Bacteroides thetaiotaomicron BT_1069 (ParB domain-containing protein)

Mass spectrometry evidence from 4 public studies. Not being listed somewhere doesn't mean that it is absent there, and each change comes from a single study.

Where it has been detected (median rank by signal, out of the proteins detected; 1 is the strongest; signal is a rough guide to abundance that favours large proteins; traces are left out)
- cultured cells	no. 780 of 2000 (3 studies, 620 to 1500)
- cultured cells (Bacteroides thetaiotaomicron with Agathobacter rectalis)	no. 990 of 2000 (1 study)

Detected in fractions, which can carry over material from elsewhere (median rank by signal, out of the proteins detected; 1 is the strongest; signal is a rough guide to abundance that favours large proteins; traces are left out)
- cultured cells, membranes	no. 570 of 3200 (1 study)

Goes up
- whole cells of Bacteroides thetaiotaomicron VPI-5482; ppGpp0 in rokA deletion vs rokA deletion alone: 1.6× (n=5)
- whole cells of Bacteroides thetaiotaomicron VPI-5482; rokA deletion in ppGpp0 background vs ppGpp0 alone: 1.9× (n=6)

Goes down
- Bacteroides thetaiotaomicron grown anaerobically in mGAM medium; co-culture with Agathobacter rectalis vs mono-culture: 1.5× (n=4)
- whole cells of Bacteroides thetaiotaomicron VPI-5482; BT1221 (G6PDH) deletion vs wild type: 2.1× (n=6)